## GRXS11 – Monothiol glutaredoxin-S11, Oryza sativa [Q0IWL9]

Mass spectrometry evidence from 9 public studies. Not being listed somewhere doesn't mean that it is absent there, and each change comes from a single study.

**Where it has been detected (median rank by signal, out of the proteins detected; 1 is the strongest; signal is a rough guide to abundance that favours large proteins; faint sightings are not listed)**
  cultured cells — #180 of 1900 (1 study)
  leaf (Oryza sativa with Magnaporthe oryzae) — #420 of 2300 (1 study)
  anther — #430 of 1700 (1 study)
  seedling — #750 of 4200 (1 study)
  leaf — #1200 of 6200 (5 studies, 520 to 1800)
  seed — #1300 of 6000 (1 study)
  shoot (Oryza sativa with Rhizoctonia solani) — #1800 of 4300 (1 study)
  shoot — #1900 of 4300 (1 study)